**Trypanosoma cruzi Tc00.1047053504163.80 (BILBO1 N-terminal domain-containing protein)**

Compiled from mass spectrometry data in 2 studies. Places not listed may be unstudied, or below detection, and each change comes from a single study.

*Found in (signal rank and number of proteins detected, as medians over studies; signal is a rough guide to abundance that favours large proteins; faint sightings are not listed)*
amastigotes  rank 1400 of 4700 (1 study)
cultured cells (Trypanosoma cruzi with Rattus norvegicus)  rank 1600 of 3100 (1 study)
cultured cells  rank 2000 of 3200 (1 study)
epimastigotes  rank 3600 of 7500 (1 study)

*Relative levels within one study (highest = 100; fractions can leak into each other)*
amastigotes 100, epimastigotes 27

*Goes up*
amastigote vs epimastigote stage — Trypanosoma cruzi CL Brener parasites — 3.5-fold (n=8)

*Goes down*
metacyclic trypomastigotes vs epimastigotes — Trypanosoma cruzi Sylvio X10 metacyclic trypomastigotes purified from culture vs Trypanosoma cruzi Sylvio X10 epimastigotes from axenic culture — 1.9-fold (n=4)
cell-derived trypomastigotes vs epimastigotes — Trypanosoma cruzi Sylvio X10 cell culture-derived trypomastigotes from infected H9-C2 cardiomyocyte cultures vs Trypanosoma cruzi Sylvio X10 epimastigotes from axenic culture — 3.2-fold (n=4)